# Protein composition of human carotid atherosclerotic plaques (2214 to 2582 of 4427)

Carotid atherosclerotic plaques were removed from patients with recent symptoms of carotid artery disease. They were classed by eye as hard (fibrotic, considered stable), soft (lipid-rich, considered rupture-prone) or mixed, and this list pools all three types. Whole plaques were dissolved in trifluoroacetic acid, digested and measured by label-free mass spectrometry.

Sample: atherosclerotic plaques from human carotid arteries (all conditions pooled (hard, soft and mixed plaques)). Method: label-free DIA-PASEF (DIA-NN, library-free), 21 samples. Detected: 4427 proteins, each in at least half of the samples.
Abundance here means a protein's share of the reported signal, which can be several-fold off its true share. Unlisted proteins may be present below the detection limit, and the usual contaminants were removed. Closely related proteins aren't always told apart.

ARSB – Arylsulfatase B — 40 ppm
SIGLEC1 – Sialoadhesin — 40 ppm, detected in 20 of 21
DDX18 – ATP-dependent RNA helicase DDX18 — 40 ppm
PTPN11 – Tyrosine-protein phosphatase non-receptor type 11 — 40 ppm
IARS2 – Isoleucine--tRNA ligase, mitochondrial — 40 ppm
TP53I3 – Quinone oxidoreductase PIG3 — 40 ppm
SACM1L – Phosphatidylinositol-3-phosphatase SAC1 — 40 ppm
NAXE – NAD(P)H-hydrate epimerase — 40 ppm
RER1 – Protein RER1 — 40 ppm
CCAR2 – Cell cycle and apoptosis regulator protein 2 — 40 ppm
EXOC4 – Exocyst complex component 4 — 40 ppm
OSBPL8 – Oxysterol-binding protein-related protein 8 — 40 ppm
COMMD10 – COMM domain-containing protein 10 — 40 ppm, detected in 20 of 21
HTATIP2 – Protein HTATIP2 — 40 ppm
CCDC22 – Coiled-coil domain-containing protein 22 — 40 ppm
PDS5B – Sister chromatid cohesion protein PDS5 homolog B — 40 ppm
GGH – Gamma-glutamyl hydrolase — 40 ppm
CBX3 – Chromobox protein homolog 3 — 40 ppm
CPOX – Oxygen-dependent coproporphyrinogen-III oxidase, mitochondrial — 40 ppm
NUMA1 – Nuclear mitotic apparatus protein 1 — 40 ppm
NAXD – ATP-dependent (S)-NAD(P)H-hydrate dehydratase — 40 ppm
FKBP8 – Peptidyl-prolyl cis-trans isomerase FKBP8 — 40 ppm
TPP2 – Tripeptidyl-peptidase 2 — 40 ppm
IFI30 – Gamma-interferon-inducible lysosomal thiol reductase — 40 ppm, detected in 19 of 21
PSMD7 – 26S proteasome non-ATPase regulatory subunit 7 — 40 ppm
CRTAP – Cartilage-associated protein — 40 ppm
ATAD3B/ATAD3A – ATPase family AAA domain-containing protein 3B — 40 ppm, detected in 20 of 21
CMAS – N-acylneuraminate cytidylyltransferase — 40 ppm
NCKAP1L – Nck-associated protein 1-like — 40 ppm
FKBP5 – Peptidyl-prolyl cis-trans isomerase FKBP5 — 40 ppm
PDCD4 – Programmed cell death protein 4 — 40 ppm
SURF4 – Surfeit locus protein 4 — 40 ppm
SEC11C – Signal peptidase complex catalytic subunit SEC11C — 40 ppm
GFPT2/GFPT1 – Glutamine--fructose-6-phosphate aminotransferase [isomerizing] 2 — 40 ppm
FYCO1 – FYVE and coiled-coil domain-containing protein 1 — 40 ppm
EIF2AK2 – Interferon-induced, double-stranded RNA-activated protein kinase — 39 ppm
PRKRA – Interferon-inducible double-stranded RNA-dependent protein kinase activator A — 39 ppm
HEBP1 – Heme-binding protein 1 — 39 ppm, detected in 20 of 21
AK4 – Adenylate kinase 4, mitochondrial — 39 ppm
CHMP1A – Charged multivesicular body protein 1a — 39 ppm
VASN – Vasorin — 39 ppm
C1QTNF3 – Complement C1q tumor necrosis factor-related protein 3 — 39 ppm
SH3KBP1 – SH3 domain-containing kinase-binding protein 1 — 39 ppm
SLC12A4 – Solute carrier family 12 member 4 — 39 ppm
HAAO – 3-hydroxyanthranilate 3,4-dioxygenase — 39 ppm
JPT2 – Jupiter microtubule associated homolog 2 — 39 ppm, detected in 18 of 21
PRMT5 – Protein arginine N-methyltransferase 5 — 39 ppm
AGRN – Agrin — 39 ppm
DNAJC10 – DnaJ homolog subfamily C member 10 — 39 ppm
PRKAG1 – 5'-AMP-activated protein kinase subunit gamma-1 — 39 ppm
PDK3 – [Pyruvate dehydrogenase (acetyl-transferring)] kinase isozyme 3, mitochondrial — 39 ppm
TOP2B – DNA topoisomerase 2-beta — 39 ppm
ADISSP – Adipose-secreted signaling protein — 39 ppm, detected in 20 of 21
GHDC – GH3 domain-containing protein — 39 ppm
EIF2S2 – Eukaryotic translation initiation factor 2 subunit 2 — 39 ppm
COMMD2 – COMM domain-containing protein 2 — 39 ppm
SUB1 – Activated RNA polymerase II transcriptional coactivator p15 — 39 ppm
SBSPON – Somatomedin-B and thrombospondin type-1 domain-containing protein — 39 ppm
NIPSNAP3A – Protein NipSnap homolog 3A — 39 ppm
CHP1 – Calcineurin B homologous protein 1 — 39 ppm
ATP6V1F – V-type proton ATPase subunit F — 39 ppm
TRIOBP – TRIO and F-actin-binding protein — 39 ppm
NDUFA9 – NADH dehydrogenase [ubiquinone] 1 alpha subcomplex subunit 9, mitochondrial — 39 ppm
PAPSS2 – Bifunctional 3'-phosphoadenosine 5'-phosphosulfate synthase 2 — 39 ppm
FBLL1/FBL – RNA 2'-O-methyltransferase FBLL1 — 39 ppm
ARHGAP10 – Rho GTPase-activating protein 10 — 39 ppm, detected in 20 of 21
DIABLO – Diablo IAP-binding mitochondrial protein — 39 ppm
GIPC1 – PDZ domain-containing protein GIPC1 — 39 ppm, detected in 18 of 21
LYN – Tyrosine-protein kinase Lyn — 38 ppm
NHLRC2 – NHL repeat-containing protein 2 — 38 ppm
PPIH – Peptidyl-prolyl cis-trans isomerase H — 38 ppm, detected in 20 of 21
NTMT1 – N-terminal Xaa-Pro-Lys N-methyltransferase 1 — 38 ppm
RBPMS – RNA-binding protein with multiple splicing — 38 ppm
EXOC5 – Exocyst complex component 5 — 38 ppm
DCXR – L-xylulose reductase — 38 ppm
TIGAR – Fructose-2,6-bisphosphatase TIGAR — 38 ppm
P2RX4 – P2X purinoceptor 4 — 38 ppm
SARNP – SAP domain-containing ribonucleoprotein — 38 ppm
MRC2 – C-type mannose receptor 2 — 38 ppm
NT5C2 – Cytosolic purine 5'-nucleotidase — 38 ppm
HNRNPH1 – Heterogeneous nuclear ribonucleoprotein H — 38 ppm
MMUT – Methylmalonyl-CoA mutase, mitochondrial — 38 ppm
DUT – Deoxyuridine 5'-triphosphate nucleotidohydrolase, mitochondrial — 38 ppm
ALDH1L2 – Mitochondrial 10-formyltetrahydrofolate dehydrogenase — 38 ppm
EPB41L1 – Band 4.1-like protein 1 — 38 ppm
PRCP – Lysosomal Pro-X carboxypeptidase — 38 ppm
TPPP3 – Tubulin polymerization-promoting protein family member 3 — 38 ppm
SRSF9 – Serine/arginine-rich splicing factor 9 — 38 ppm
SNX1 – Sorting nexin-1 — 38 ppm
NQO2 – Ribosyldihydronicotinamide dehydrogenase [quinone] — 37 ppm, detected in 20 of 21
TMX4 – Thioredoxin-related transmembrane protein 4 — 37 ppm
DENND10 – DENN domain-containing protein 10 — 37 ppm
SF1 – Splicing factor 1 — 37 ppm
IMPA1 – Inositol monophosphatase 1 — 37 ppm
PLXND1 – Plexin-D1 — 37 ppm
KPNA3 – Importin subunit alpha-4 — 37 ppm
HLA-DPA1 – HLA class II histocompatibility antigen, DP alpha 1 chain — 37 ppm
SEPTIN5 – Septin-5 — 37 ppm
CLTB – Clathrin light chain B — 37 ppm
SAE1 – SUMO-activating enzyme subunit 1 — 37 ppm
UFC1 – Ubiquitin-fold modifier-conjugating enzyme 1 — 37 ppm, detected in 20 of 21
PCK2 – Phosphoenolpyruvate carboxykinase [GTP], mitochondrial — 37 ppm
CD34 – Hematopoietic progenitor cell antigen CD34 — 37 ppm, detected in 19 of 21
SMARCA2 – SWI/SNF-related matrix-associated actin-dependent regulator of chromatin subfamily A member 2 — 37 ppm
IMPDH1 – Inosine-5'-monophosphate dehydrogenase 1 — 37 ppm, detected in 20 of 21
MYO18A – Unconventional myosin-XVIIIa — 37 ppm
SEC24A – Protein transport protein Sec24A — 37 ppm
DENR – Density-regulated protein — 37 ppm
STX8 – Syntaxin-8 — 37 ppm, detected in 20 of 21
GABARAP – Gamma-aminobutyric acid receptor-associated protein — 37 ppm, detected in 19 of 21
DHRS7B – Dehydrogenase/reductase SDR family member 7B — 37 ppm
VPS35L – VPS35 endosomal protein-sorting factor-like — 37 ppm
GMPR – GMP reductase 1 — 37 ppm
SLIT3 – Slit homolog 3 protein — 37 ppm
MPST – 3-mercaptopyruvate sulfurtransferase — 37 ppm
EMD – Emerin — 37 ppm
SGCE – Epsilon-sarcoglycan — 37 ppm
DDRGK1 – DDRGK domain-containing protein 1 — 37 ppm
ASAP2 – Arf-GAP with SH3 domain, ANK repeat and PH domain-containing protein 2 — 37 ppm, detected in 20 of 21
FN3K – Fructosamine-3-kinase — 37 ppm
MTHFD1L – Monofunctional C1-tetrahydrofolate synthase, mitochondrial — 37 ppm, detected in 20 of 21
HIBADH – 3-hydroxyisobutyrate dehydrogenase, mitochondrial — 37 ppm
NOL3 – Nucleolar protein 3 — 37 ppm
COMMD5 – COMM domain-containing protein 5 — 37 ppm
TIPRL – TIP41-like protein — 37 ppm, detected in 19 of 21
LYVE1 – Lymphatic vessel endothelial hyaluronic acid receptor 1 — 37 ppm
STAMBP – STAM-binding protein — 37 ppm
CYBC1 – Cytochrome b-245 chaperone 1 — 37 ppm
NPNT – Nephronectin — 37 ppm
TJP1 – Tight junction protein 1 — 36 ppm
BST2 – Bone marrow stromal antigen 2 — 36 ppm
UPP1 – Uridine phosphorylase 1 — 36 ppm, detected in 20 of 21
MINK1 – Misshapen-like kinase 1 — 36 ppm
TSG101 – Tumor susceptibility gene 101 protein — 36 ppm
LRRC25 – Leucine-rich repeat-containing protein 25 — 36 ppm
HNRNPH2 – Heterogeneous nuclear ribonucleoprotein H2 — 36 ppm
ADIRF – Adipogenesis regulatory factor — 36 ppm
KYNU – Kynureninase — 36 ppm
RPIA – Ribose-5-phosphate isomerase — 36 ppm, detected in 20 of 21
USP9X – Ubiquitin carboxyl-terminal hydrolase 9X — 36 ppm
PHKB – Phosphorylase b kinase regulatory subunit beta — 36 ppm
NES – Nestin — 36 ppm
FSTL1 – Follistatin-related protein 1 — 36 ppm
SRSF4 – Serine/arginine-rich splicing factor 4 — 36 ppm
LETM1 – Mitochondrial proton/calcium exchanger protein — 36 ppm
PARVG – Gamma-parvin — 36 ppm
PF4 – Platelet factor 4 — 36 ppm
SEPTIN4 – Septin-4 — 36 ppm
ADAMTSL3 – ADAMTS-like protein 3 — 36 ppm
C5AR1 – C5a anaphylatoxin chemotactic receptor 1 — 36 ppm, detected in 17 of 21
SEMA4B – Semaphorin-4B — 36 ppm, detected in 15 of 21
PACS1 – Phosphofurin acidic cluster sorting protein 1 — 36 ppm
GMPS – GMP synthase [glutamine-hydrolyzing] — 36 ppm
AP3M1 – AP-3 complex subunit mu-1 — 36 ppm
CNPY3 – Protein canopy homolog 3 — 36 ppm
CLC – Galectin-10 — 36 ppm, detected in 17 of 21
ACSL4 – Long-chain-fatty-acid--CoA ligase 4 — 36 ppm
PARVB – Beta-parvin — 36 ppm
LBR – Delta(14)-sterol reductase LBR — 36 ppm
EIF3H – Eukaryotic translation initiation factor 3 subunit H — 36 ppm
SAMM50 – Sorting and assembly machinery component 50 homolog — 36 ppm
PEA15 – Astrocytic phosphoprotein PEA-15 — 36 ppm
MAPKAPK2 – MAP kinase-activated protein kinase 2 — 36 ppm
PRKCD – Protein kinase C delta type — 36 ppm
TTLL12 – Tubulin--tyrosine ligase-like protein 12 — 36 ppm
GPC1 – Glypican-1 — 36 ppm
APOOL – MICOS complex subunit MIC27 — 36 ppm
EDF1 – Endothelial differentiation-related factor 1 — 36 ppm
CARD19 – Caspase recruitment domain-containing protein 19 — 36 ppm, detected in 20 of 21
EOGT – EGF domain-specific O-linked N-acetylglucosamine transferase — 35 ppm
BCKDHA – 2-oxoisovalerate dehydrogenase subunit alpha, mitochondrial — 35 ppm
CCDC93 – Coiled-coil domain-containing protein 93 — 35 ppm
AASDHPPT – L-aminoadipate-semialdehyde dehydrogenase-phosphopantetheinyl transferase — 35 ppm, detected in 19 of 21
LRRC57 – Leucine-rich repeat-containing protein 57 — 35 ppm
SELENOM – Selenoprotein M — 35 ppm
SCAMP2 – Secretory carrier-associated membrane protein 2 — 35 ppm
VPS25 – Vacuolar protein-sorting-associated protein 25 — 35 ppm, detected in 20 of 21
VAMP3 – Vesicle-associated membrane protein 3 — 35 ppm
PYGM – Glycogen phosphorylase, muscle form — 35 ppm
TFAM – Transcription factor A, mitochondrial — 35 ppm, detected in 20 of 21
USP9Y/USP9X – Ubiquitin carboxyl-terminal hydrolase 9Y — 35 ppm
NEU1 – Sialidase-1 — 35 ppm
LRRC40 – Leucine-rich repeat-containing protein 40 — 35 ppm
EXOSC4 – Exosome complex component RRP41 — 35 ppm, detected in 20 of 21
PSMB10 – Proteasome subunit beta type-10 — 35 ppm
MINPP1 – Multiple inositol polyphosphate phosphatase 1 — 35 ppm
EXOC7 – Exocyst complex component 7 — 35 ppm
ALG2 – Alpha-1,3/1,6-mannosyltransferase ALG2 — 35 ppm
HUWE1 – E3 ubiquitin-protein ligase HUWE1 — 35 ppm
HIGD1A – HIG1 domain family member 1A, mitochondrial — 35 ppm, detected in 20 of 21
PIP4K2C – Phosphatidylinositol 5-phosphate 4-kinase type-2 gamma — 35 ppm
PAIP1 – Polyadenylate-binding protein-interacting protein 1 — 35 ppm
ADAR – Double-stranded RNA-specific adenosine deaminase — 35 ppm
DKC1 – H/ACA ribonucleoprotein complex subunit DKC1 — 35 ppm
ART4 – Ecto-ADP-ribosyltransferase 4 — 35 ppm
MRC1 – Macrophage mannose receptor 1 — 35 ppm
FBLN7 – Fibulin-7 — 35 ppm
ETFDH – Electron transfer flavoprotein-ubiquinone oxidoreductase, mitochondrial — 35 ppm
PLCD3 – 1-phosphatidylinositol 4,5-bisphosphate phosphodiesterase delta-3 — 35 ppm, detected in 20 of 21
PPM1A – Protein phosphatase 1A — 35 ppm
XPOT – Exportin-T — 35 ppm
SLC2A5 – Solute carrier family 2, facilitated glucose transporter member 5 — 35 ppm, detected in 20 of 21
WLS – Protein wntless homolog — 35 ppm
AIMP2 – Aminoacyl tRNA synthase complex-interacting multifunctional protein 2 — 35 ppm
MSR1 – Macrophage scavenger receptor types I and II — 35 ppm
HBQ1 – Hemoglobin subunit theta-1 — 35 ppm, detected in 18 of 21
WIPF1 – WAS/WASL-interacting protein family member 1 — 35 ppm, detected in 19 of 21
OAS2 – 2'-5'-oligoadenylate synthase 2 — 35 ppm
PAK1/PAK2 – Serine/threonine-protein kinase PAK 1 — 35 ppm
SELL – L-selectin — 35 ppm
IDH3A – Isocitrate dehydrogenase [NAD] subunit alpha, mitochondrial — 35 ppm
NME3 – Nucleoside diphosphate kinase 3 — 35 ppm
CCN1 – CCN family member 1 — 35 ppm
CTPS1 – CTP synthase 1 — 35 ppm
GYS1 – Glycogen [starch] synthase, muscle — 35 ppm
ATP6V0C – V-type proton ATPase 16 kDa proteolipid subunit c — 35 ppm
UACA – Uveal autoantigen with coiled-coil domains and ankyrin repeats — 35 ppm
FAM120A – Constitutive coactivator of PPAR-gamma-like protein 1 — 35 ppm
TFCP2 – Alpha-globin transcription factor CP2 — 35 ppm, detected in 17 of 21
BPNT1 – 3'(2'),5'-bisphosphate nucleotidase 1 — 35 ppm
ANTXR2 – Anthrax toxin receptor 2 — 35 ppm
HK2 – Hexokinase-2 — 35 ppm, detected in 19 of 21
SCCPDH – Saccharopine dehydrogenase-like oxidoreductase — 34 ppm
UQCRQ – Cytochrome b-c1 complex subunit 8 — 34 ppm
DPP4 – Dipeptidyl peptidase 4 — 34 ppm, detected in 20 of 21
SLC22A3 – Solute carrier family 22 member 3 — 34 ppm, detected in 20 of 21
ARPC5L – Actin-related protein 2/3 complex subunit 5-like protein — 34 ppm
WDFY1 – WD repeat and FYVE domain-containing protein 1 — 34 ppm
ABHD16A – Phosphatidylserine lipase ABHD16A — 34 ppm
DNAJB11 – DnaJ homolog subfamily B member 11 — 34 ppm
CUL1 – Cullin-1 — 34 ppm
SNAPIN – SNARE-associated protein Snapin — 34 ppm
ACIN1 – Apoptotic chromatin condensation inducer in the nucleus — 34 ppm, detected in 20 of 21
XPNPEP1 – Xaa-Pro aminopeptidase 1 — 34 ppm
CHIT1 – Chitotriosidase-1 — 34 ppm, detected in 20 of 21
PLCG2 – 1-phosphatidylinositol 4,5-bisphosphate phosphodiesterase gamma-2 — 34 ppm, detected in 20 of 21
KRT7 – Keratin, type II cytoskeletal 7 — 34 ppm, detected in 20 of 21
COMMD3 – COMM domain-containing protein 3 — 34 ppm
RCN2 – Reticulocalbin-2 — 34 ppm
WASH3P/WASH2P – Putative WAS protein family homolog 3 — 34 ppm
DDX3Y – ATP-dependent RNA helicase DDX3Y — 34 ppm, detected in 16 of 21
TMTC3 – Protein O-mannosyl-transferase TMTC3 — 34 ppm
AKR1C2/AKR1C1 – Aldo-keto reductase family 1 member C2 — 34 ppm
IGFBP1 – Insulin-like growth factor-binding protein 1 — 34 ppm, detected in 14 of 21
HMGB2 – High mobility group protein B2 — 34 ppm
CALHM5 – Calcium homeostasis modulator protein 5 — 34 ppm
PC – Pyruvate carboxylase, mitochondrial — 34 ppm
CAPRIN1 – Caprin-1 — 34 ppm
VPS45 – Vacuolar protein sorting-associated protein 45 — 34 ppm
NENF – Neudesin — 34 ppm
KDSR – 3-ketodihydrosphingosine reductase — 34 ppm
RBP1 – Retinol-binding protein 1 — 34 ppm, detected in 20 of 21
SMC3 – Structural maintenance of chromosomes protein 3 — 34 ppm
HNRNPUL1 – Heterogeneous nuclear ribonucleoprotein U-like protein 1 — 34 ppm
CTPS2 – CTP synthase 2 — 34 ppm
REXO2 – Oligoribonuclease, mitochondrial — 34 ppm
MVB12A – Multivesicular body subunit 12A — 34 ppm, detected in 16 of 21
VAPB – Vesicle-associated membrane protein-associated protein B/C — 34 ppm, detected in 20 of 21
PITPNB – Phosphatidylinositol transfer protein beta isoform — 34 ppm
HINT2 – Adenosine 5'-monophosphoramidase HINT2 — 34 ppm
GNB4 – Guanine nucleotide-binding protein subunit beta-4 — 34 ppm
NRP2 – Neuropilin-2 — 34 ppm
EPB41L3 – Band 4.1-like protein 3 — 34 ppm
IGHV2-70D – Immunoglobulin heavy variable 2-70D — 34 ppm, detected in 18 of 21
CARM1 – Histone-arginine methyltransferase CARM1 — 33 ppm, detected in 20 of 21
DDX19B – ATP-dependent RNA helicase DDX19B — 33 ppm
LSM5 – U6 snRNA-associated Sm-like protein LSm5 — 33 ppm
RMDN1 – Regulator of microtubule dynamics protein 1 — 33 ppm
NSDHL – Sterol-4-alpha-carboxylate 3-dehydrogenase, decarboxylating — 33 ppm
DRG1 – Developmentally-regulated GTP-binding protein 1 — 33 ppm
NPEPL1 – Probable aminopeptidase NPEPL1 — 33 ppm
PTPN1 – Tyrosine-protein phosphatase non-receptor type 1 — 33 ppm
RNF213 – E3 ubiquitin-protein ligase RNF213 — 33 ppm, detected in 20 of 21
FUBP3 – Far upstream element-binding protein 3 — 33 ppm
DDX23 – Probable ATP-dependent RNA helicase DDX23 — 33 ppm
A4GALT – Lactosylceramide 4-alpha-galactosyltransferase — 33 ppm, detected in 20 of 21
ACTR10 – Actin-related protein 10 — 33 ppm
LTBP3 – Latent-transforming growth factor beta-binding protein 3 — 33 ppm, detected in 20 of 21
FMNL3/FMNL2 – Formin-like protein 3 — 33 ppm
NIF3L1 – NIF3-like protein 1 — 33 ppm
TUBB3 – Tubulin beta-3 chain — 33 ppm
LMAN2L – VIP36-like protein — 33 ppm, detected in 20 of 21
TNFAIP2 – Tumor necrosis factor alpha-induced protein 2 — 33 ppm
PPFIBP1 – Liprin-beta-1 — 33 ppm
PI4K2A – Phosphatidylinositol 4-kinase type 2-alpha — 33 ppm
ADAMTSL4 – ADAMTS-like protein 4 — 33 ppm
RAB9A/RAB9B – Ras-related protein Rab-9A — 33 ppm
EIF2B5 – Translation initiation factor eIF2B subunit epsilon — 33 ppm
TOMM70 – Mitochondrial import receptor subunit TOM70 — 33 ppm
QKI – KH domain-containing RNA-binding protein QKI — 33 ppm
ADPRS – ADP-ribosylhydrolase ARH3 — 33 ppm
CTBP1 – C-terminal-binding protein 1 — 33 ppm
ACAD9 – Complex I assembly factor ACAD9, mitochondrial — 33 ppm
DDAH1 – N(G),N(G)-dimethylarginine dimethylaminohydrolase 1 — 33 ppm
AKAP12 – A-kinase anchor protein 12 — 33 ppm
ACAP2 – Arf-GAP with coiled-coil, ANK repeat and PH domain-containing protein 2 — 33 ppm
S100P – Protein S100-P — 33 ppm, detected in 11 of 21
MESD – LRP chaperone MESD — 33 ppm, detected in 20 of 21
CPNE8 – Copine-8 — 33 ppm, detected in 20 of 21
METRNL – Meteorin-like protein — 33 ppm
PDE12 – 2',5'-phosphodiesterase 12 — 33 ppm, detected in 20 of 21
RAB4B – Ras-related protein Rab-4B — 33 ppm
CMTM6 – CKLF-like MARVEL transmembrane domain-containing protein 6 — 33 ppm
TTC1 – Tetratricopeptide repeat protein 1 — 33 ppm
ITGA6 – Integrin alpha-6 — 33 ppm
HSDL2 – Hydroxysteroid dehydrogenase-like protein 2 — 33 ppm
STXBP1 – Syntaxin-binding protein 1 — 33 ppm
WBP2 – WW domain-binding protein 2 — 33 ppm, detected in 16 of 21
APPL1 – DCC-interacting protein 13-alpha — 33 ppm
MCCC2 – Methylcrotonoyl-CoA carboxylase beta chain, mitochondrial — 32 ppm
SNX17 – Sorting nexin-17 — 32 ppm
PLPP3 – Phospholipid phosphatase 3 — 32 ppm
MBNL1 – Muscleblind-like protein 1 — 32 ppm, detected in 20 of 21
CPT2 – Carnitine O-palmitoyltransferase 2, mitochondrial — 32 ppm
SRPRA – Signal recognition particle receptor subunit alpha — 32 ppm
SPON1 – Spondin-1 — 32 ppm
NDUFB8 – NADH dehydrogenase [ubiquinone] 1 beta subcomplex subunit 8, mitochondrial — 32 ppm, detected in 17 of 21
CZIB – CXXC motif containing zinc binding protein — 32 ppm
MAP2K3 – Dual specificity mitogen-activated protein kinase kinase 3 — 32 ppm
EFR3A – Protein EFR3 homolog A — 32 ppm
OSBPL9 – Oxysterol-binding protein-related protein 9 — 32 ppm
CDIPT – CDP-diacylglycerol--inositol 3-phosphatidyltransferase — 32 ppm
PI4KA – Phosphatidylinositol 4-kinase alpha — 32 ppm
PPP1CA – Serine/threonine-protein phosphatase PP1-alpha catalytic subunit — 32 ppm
PLOD2 – Procollagen-lysine,2-oxoglutarate 5-dioxygenase 2 — 32 ppm
FNTA – Protein farnesyltransferase/geranylgeranyltransferase type-1 subunit alpha — 32 ppm
UBE2O – (E3-independent) E2 ubiquitin-conjugating enzyme — 32 ppm
IGHV4-31 – Immunoglobulin heavy variable 4-31 — 32 ppm
SIL1 – Nucleotide exchange factor SIL1 — 32 ppm
CSNK1A1 – Casein kinase I isoform alpha — 32 ppm
HGF – Hepatocyte growth factor — 32 ppm
ISG15 – Ubiquitin-like protein ISG15 — 32 ppm
ARSA – Arylsulfatase A — 32 ppm
APOC4 – Apolipoprotein C-IV — 32 ppm, detected in 19 of 21
TNS2 – Tensin-2 — 32 ppm
NDUFB9 – NADH dehydrogenase [ubiquinone] 1 beta subcomplex subunit 9 — 32 ppm
BCAP29 – B-cell receptor-associated protein 29 — 32 ppm, detected in 19 of 21
ILVBL – 2-hydroxyacyl-CoA lyase 2 — 32 ppm
PBDC1 – Protein PBDC1 — 32 ppm
SRP54 – Signal recognition particle subunit SRP54 — 32 ppm
AMPD3 – AMP deaminase 3 — 32 ppm
EFTUD2 – 116 kDa U5 small nuclear ribonucleoprotein component — 32 ppm
SLC25A13 – Electrogenic aspartate/glutamate antiporter SLC25A13, mitochondrial — 32 ppm
IAH1 – Isoamyl acetate-hydrolyzing esterase 1 homolog — 32 ppm, detected in 17 of 21
CPM – Carboxypeptidase M — 32 ppm, detected in 20 of 21
SF3A3 – Splicing factor 3A subunit 3 — 32 ppm
FLT1 – Vascular endothelial growth factor receptor 1 — 32 ppm
USP39 – Ubiquitin carboxyl-terminal hydrolase 39 — 32 ppm
SNTA1 – Alpha-1-syntrophin — 32 ppm, detected in 20 of 21
FUNDC2 – FUN14 domain-containing protein 2 — 32 ppm
ATXN10 – Ataxin-10 — 32 ppm
DPP9 – Dipeptidyl peptidase 9 — 32 ppm
SKIC8 – Superkiller complex protein 8 — 32 ppm
PTPN23 – Tyrosine-protein phosphatase non-receptor type 23 — 32 ppm
PARP9 – Protein mono-ADP-ribosyltransferase PARP9 — 32 ppm
LDAH – Lipid droplet-associated hydrolase — 32 ppm, detected in 20 of 21
ZC3HAV1 – Zinc finger CCCH-type antiviral protein 1 — 32 ppm
SKIC2 – Superkiller complex protein 2 — 32 ppm
TCEA1 – Transcription elongation factor A protein 1 — 32 ppm, detected in 20 of 21
AIDA – Axin interactor, dorsalization-associated protein — 32 ppm
TOM1L2 – TOM1-like protein 2 — 32 ppm
TANC1 – Protein TANC1 — 32 ppm, detected in 20 of 21
EXOC8 – Exocyst complex component 8 — 32 ppm
ELP3 – Elongator complex protein 3 — 32 ppm
MOB2 – MOB kinase activator 2 — 32 ppm
TXLNA – Alpha-taxilin — 31 ppm, detected in 16 of 21
PPP2R5A – Serine/threonine-protein phosphatase 2A 56 kDa regulatory subunit alpha isoform — 31 ppm
PFDN1 – Prefoldin subunit 1 — 31 ppm, detected in 20 of 21
STRIP1 – Striatin-interacting protein 1 — 31 ppm, detected in 20 of 21